## LOC100515788, Globin domain-containing protein in Sus scrofa

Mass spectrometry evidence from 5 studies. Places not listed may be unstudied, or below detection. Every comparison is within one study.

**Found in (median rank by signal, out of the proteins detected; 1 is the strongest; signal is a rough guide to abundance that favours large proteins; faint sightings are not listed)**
  liver: no. 7 of 1900 (1 study)
  vocal fold: no. 11 of 1600 (1 study)
  small intestine submucosa: no. 15 of 1300 (1 study)
  heart: no. 18 of 1400 (1 study)
  pituitary gland: no. 860 of 6400 (1 study)

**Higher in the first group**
  backfat of Ningxiang barrow pigs | 240 days vs 60 days of age | 1.7x (n=3)
  backfat of Ningxiang barrow pigs | 360 days vs 60 days of age | 1.9x (n=3)